SGSM3, RUN and TBC1 domain-containing protein 3, Sus scrofa [F1SRA4]

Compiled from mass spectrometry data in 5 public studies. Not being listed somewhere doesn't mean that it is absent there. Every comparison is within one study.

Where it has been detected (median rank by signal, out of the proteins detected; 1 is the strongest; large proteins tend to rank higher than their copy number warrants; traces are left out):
  stomach pylorus — rank 1400 of 3000 (1 study)
  stomach fundus — rank 1400 of 2400 (1 study)
  distal colon — rank 1900 of 3200 (1 study)
  pancreas — rank 2800 of 6500 (2 studies)
  anterior pituitary cells — rank 4000 of 6400 (1 study)
  pancreatic ductal organoids — rank 4600 of 8300 (1 study)